Daphnia magna APZ42_015082 (Flightin-like protein)

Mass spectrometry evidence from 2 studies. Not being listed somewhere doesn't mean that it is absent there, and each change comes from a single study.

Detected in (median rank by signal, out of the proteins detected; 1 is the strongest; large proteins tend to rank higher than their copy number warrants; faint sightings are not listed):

  whole body	rank 230 of 4400 (1 study)
  whole organism	rank 620 of 2300 (1 study)
  gut	rank 960 of 5000 (1 study)